## Rattus norvegicus Trmt11 tRNA (guanine(10)-N(2))-methyltransferase TRMT11

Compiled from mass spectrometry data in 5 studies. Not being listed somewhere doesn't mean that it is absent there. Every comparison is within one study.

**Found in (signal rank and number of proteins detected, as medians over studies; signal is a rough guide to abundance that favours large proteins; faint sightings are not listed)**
• glomerulus: rank 2300 of 6200 (1 study)
• kidney tubules: rank 2900 of 5900 (1 study)
• cultured neuronal cells: rank 4300 of 6300 (1 study)
• heart primordium: rank 4900 of 7200 (1 study)
• INS-1E cells: rank 7000 of 10000 (1 study)

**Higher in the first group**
• rat PC12 cells (total cell lysate) | ATG5 knockout vs wild type | quantified only in ATG5 KO (n=3)

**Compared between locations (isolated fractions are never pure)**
• Rattus norvegicus INS-1E cells | cytoplasm vs total lysate | 2.3× higher (n=3)